== Arabidopsis thaliana SCAMP5 Secretory carrier-associated membrane protein 5 ==

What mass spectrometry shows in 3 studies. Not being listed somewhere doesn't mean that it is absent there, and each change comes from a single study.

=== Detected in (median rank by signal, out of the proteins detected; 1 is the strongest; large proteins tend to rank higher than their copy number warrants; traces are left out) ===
* root — rank 560 of 6200 (2 studies, 520 to 610)

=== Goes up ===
* Cvi-0 vs Col-0, freshly harvested seeds, monosomal fraction, in seeds of Arabidopsis thaliana accession Cvi-0 vs seeds of Arabidopsis thaliana accession Col-0: quantified only in Cvi FH mono (n=3)
* Cvi-0 vs Col-0, imbibed seeds, polysomal fraction, in seeds of Arabidopsis thaliana accession Cvi-0 vs seeds of Arabidopsis thaliana accession Col-0: 3.3-fold (n=3)